Lymphocyte-specific protein 1 (LSP1), Homo sapiens (entries 1 to 150 of 301)

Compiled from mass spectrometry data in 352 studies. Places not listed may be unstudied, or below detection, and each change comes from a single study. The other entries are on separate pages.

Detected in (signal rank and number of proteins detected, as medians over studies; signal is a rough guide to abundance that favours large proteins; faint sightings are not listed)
- CD8+ T cell clones [#39 of 2800 (1 study)]
- monocyte-derived mature dendritic cells [#67 of 3900 (1 study)]
- mature monocyte-derived dendritic cells (Homo sapiens with human herpesvirus 1) [#68 of 3800 (1 study)]
- regulatory T cells [#63 of 3100 (1 study)]
- monocyte-derived mature dendritic cells (Homo sapiens with Human alphaherpesvirus 1) [#83 of 3900 (1 study)]
- conventional CD4+ T cells [#73 of 3000 (1 study)]
- umbilical cord blood [#64 of 2200 (1 study)]
- monocyte-derived mature dendritic cells (Homo sapiens with Human alphaherpesvirus 2) [#88 of 3900 (1 study)]
- CD3+ T cells [#94 of 3100 (1 study)]
- CD8+ T cells [#84 of 2400 (4 studies, 50 to 290)]
- monocyte-derived dendritic cells [#80 of 2100 (1 study)]
- SKM-1 cells [#140 of 6000 (1 study)]
- mature monocyte-derived dendritic cells [#110 of 3800 (1 study)]
- memory T cells [#140 of 5500 (1 study)]
- monocyte-derived macrophages [#120 of 3400 (11 studies, middle half 74 to 200)]
- B cells [#110 of 2900 (3 studies, 110 to 720)]
- monocytes [#120 of 2900 (4 studies, 66 to 490)]
- thymus [#130 of 3100 (1 study)]
- naive B cells [#130 of 3300 (2 studies, 120 to 150)]
- mature monocyte-derived dendritic cells (Homo sapiens with human herpesvirus 2) [#140 of 3800 (1 study)]
- bronchoalveolar lavage fluid (Homo sapiens with Severe acute respiratory syndrome coronavirus 2) [#69 of 720 (1 study)]
- T cells [#160 of 3900 (6 studies, 54 to 1200)]
- neutrophils [#140 of 2900 (5 studies, 24 to 230)]
- naive T cells [#200 of 5400 (1 study)]
- induced regulatory T cells [#160 of 3500 (1 study)]
- spleen [#160 of 3200 (1 study)]
- LP-1 cells [#250 of 8100 (1 study)]
- blood neutrophils [#180 of 3800 (9 studies, middle half 110 to 260)]
- KG-1a cells [#240 of 6000 (1 study)]
- SD-1 cells [#250 of 5700 (1 study)]
- iPSC-derived microglia [#260 of 6500 (3 studies, 160 to 980)]
- CD4+CCR6+ T cells [#240 of 5000 (1 study)]
- activated CD4+ T cells [#210 of 3400 (1 study)]
- KG-1 cells [#290 of 6000 (1 study)]
- circulating osteoprogenitor cells [#200 of 2900 (1 study)]
- JJN-3 cells [#360 of 8400 (1 study)]
- AMO-1 cells [#270 of 3900 (2 studies, 250 to 290)]
- iPSC-derived macrophages [#290 of 4500 (4 studies, 74 to 890)]
- microglia [#380 of 7200 (1 study)]
- RC-K8 cells [#400 of 7800 (1 study)]
- chronic lymphocytic leukemia cells [#280 of 3800 (3 studies, 190 to 400)]
- JeKo-1 cells [#360 of 5500 (1 study)]
- PLB-985 cells [#390 of 5900 (1 study)]
- CD4+ T cells [#280 of 2700 (5 studies, 73 to 600)]
- peripheral blood mononuclear cells [#420 of 5900 (5 studies, 87 to 710)]
- uterine fluid [#290 of 2400 (1 study)]
- bone marrow [#370 of 3800 (2 studies, 200 to 540)]
- RPMI-8226 cells [#420 of 4900 (3 studies, 330 to 960)]
- mobilized peripheral blood CD34+ cells [#570 of 8300 (1 study)]
- intestine [#290 of 2200 (1 study)]
- intermediate monocytes [#410 of 4100 (1 study)]
- AML cells [#490 of 5400 (2 studies, 480 to 490)]
- B-ALL cells [#280 of 1800 (1 study)]
- ALL-SIL cells [#400 of 3300 (1 study)]
- AML blasts [#530 of 5800 (2 studies, 490 to 570)]
- CD8+ CAR-T cells [#600 of 6400 (1 study)]
- melanoma tumor [#400 of 2700 (1 study)]
- MM.1S cells [#580 of 5600 (8 studies, middle half 530 to 700)]
- MUTZ-3 cells [#500 of 4200 (1 study)]
- monocytes (Homo sapiens with Zika virus) [#430 of 2800 (1 study)]
- saliva [#230 of 810 (4 studies, 180 to 470)]
- tumor-associated macrophages [#560 of 4700 (2 studies, 510 to 620)]
- lymphoblastoid cells [#500 of 3600 (2 studies, 500 to 510)]
- tumor interstitial fluid [#400 of 2200 (1 study)]
- head and neck squamous cell carcinoma tumor [#820 of 9200 (1 study)]
- T2 cells [#590 of 4700 (1 study)]
- OPM-2 cells [#780 of 8100 (1 study)]
- peripheral blood AML blasts [#660 of 5500 (1 study)]
- NCI-H929 cells [#840 of 8500 (1 study)]
- leukemic stem/progenitor cells [#820 of 7800 (1 study)]
- sonicate fluid [#400 of 1900 (2 studies, 250 to 550)]
- Ramos cells [#630 of 4500 (5 studies, 240 to 1300)]
- MOLT-16 cells [#550 of 3400 (1 study)]
- low-density neutrophils [#540 of 3200 (1 study)]
- urinary bladder [#540 of 3100 (2 studies, 360 to 720)]
- metastatic pancreatic ductal adenocarcinoma tumor [#820 of 7000 (1 study)]
- bronchoalveolar lavage fluid [#440 of 1900 (4 studies, 130 to 920)]
- acute myeloid leukemia cells [#700 of 4300 (1 study)]
- Burkitt lymphoma tumor [#750 of 4900 (1 study)]
- P12-ICHIKAWA cells [#620 of 3300 (1 study)]
- LOUCY cells [#660 of 3600 (1 study)]
- CD34+ hematopoietic stem/progenitor cells [#910 of 7000 (1 study)]
- peripheral blood leukemia cells [#830 of 5600 (3 studies, 820 to 870)]
- THP-1 macrophages [#740 of 4400 (6 studies, 460 to 2100)]
- pancreatic tumor [#810 of 5100 (4 studies, 490 to 1200)]
- bile duct [#790 of 4600 (1 study)]
- peripheral blood leukocytes [#750 of 4100 (1 study)]
- EOL-1 cells [#900 of 5900 (1 study)]
- CD34+ bone marrow cells [#760 of 4100 (1 study)]
- CD4+ CAR-T cells [#870 of 5100 (1 study)]
- oral squamous cell carcinoma tissue [#500 of 1700 (1 study)]
- bone marrow plasma cells [#820 of 4400 (2 studies, 510 to 1100)]
- ileum [#760 of 3500 (1 study)]
- skeletal muscle interstitial fluid [#250 of 380 (1 study)]
- white blood cells [#600 of 2100 (2 studies, 280 to 910)]
- gingival crevicular fluid (Homo sapiens with microbial community) [#690 of 2500 (1 study)]
- tear fluid and conjunctival cells [#470 of 1100 (1 study)]
- U937 cells [#1000 of 4900 (5 studies, 870 to 2300)]
- tumor [#1100 of 6200 (1 study)]
- thrombus [#700 of 2300 (1 study)]
- liver metastasis [#1200 of 7000 (1 study)]
- oral squamous cell carcinoma [#990 of 4600 (1 study)]
- tonsil [#880 of 3600 (2 studies, 270 to 1500)]
- HSB-2 cells [#860 of 3300 (1 study)]
- distal colon [#590 of 1600 (1 study)]
- NB4 cells [#1100 of 4900 (2 studies, 110 to 2100)]
- proximal colon [#640 of 1600 (1 study)]
- sputum [#710 of 1800 (3 studies, 220 to 1600)]
- tear fluid [#870 of 2700 (6 studies, 430 to 1400)]
- bone marrow leukemic blasts [#780 of 2200 (1 study)]
- lung [#960 of 3200 (10 studies, middle half 480 to 1200)]
- lung tumor [#1200 of 4700 (5 studies, 690 to 1400)]
- meningioma [#560 of 1100 (1 study)]
- colon mucosa [#1000 of 3700 (4 studies, 770 to 1900)]
- pleura [#1300 of 5500 (1 study)]
- lymph node [#770 of 2000 (1 study)]
- cultured cancer cells [#1600 of 8300 (1 study)]
- U1 cells (Homo sapiens with Human immunodeficiency virus 1) [#1400 of 6400 (1 study)]
- CCRF-CEM cells [#1100 of 3600 (1 study)]
- pancreatic stroma [#820 of 2000 (1 study)]
- colon organoids [#1600 of 7400 (1 study)]
- THP-1 cells (Homo sapiens with Mycobacterium marinum) [#1000 of 3100 (1 study)]
- nasal mucosa [#1200 of 4000 (1 study)]
- ovarian tumor [#1600 of 7300 (3 studies, 1200 to 2300)]
- macrophages [#1100 of 3600 (2 studies, 430 to 1800)]
- endometrium [#1200 of 4000 (1 study)]
- carotid atherosclerotic plaque [#1000 of 3000 (2 studies, 740 to 1300)]
- colorectal tumor [#1200 of 4000 (5 studies, 600 to 4000)]
- MOLM-13 cells [#1500 of 5800 (3 studies, 1100 to 5400)]
- OCI cells [#1100 of 2900 (1 study)]
- mural thrombus [#830 of 1700 (1 study)]
- MV4-11 cells [#1500 of 6000 (5 studies, 780 to 3600)]
- pancreatic tumor stroma [#890 of 1900 (1 study)]
- SeAx cells [#1200 of 3500 (1 study)]
- colon [#1400 of 4400 (5 studies, 340 to 1700)]
- terminal ileum [#820 of 1500 (1 study)]
- melanoma [#1700 of 6100 (2 studies, 1600 to 1700)]
- surgical drain fluid [#880 of 1700 (1 study)]
- lymphoma cell lines [#2100 of 9100 (1 study)]
- THP-1 cells [#1300 of 3700 (6 studies, 770 to 4000)]
- nasal secretions [#820 of 1400 (1 study)]
- breast tumor [#1200 of 2900 (7 studies, 380 to 1700)]
- fibroblastic foci [#1200 of 2700 (1 study)]
- TEX cells [#1800 of 6800 (1 study)]
- lymph node perfusate [#870 of 1500 (1 study)]
- MOLT-4 cells [#1700 of 5600 (2 studies, 1300 to 2200)]
- gastric tumor tissue immune cells [#970 of 1600 (1 study)]
- OCI-Ly1 cells [#2200 of 7900 (1 study)]
- breast [#1600 of 4200 (2 studies, 1400 to 1800)]
- THP-1 macrophages (Homo sapiens with Vaccinia virus) [#2200 of 7200 (1 study)]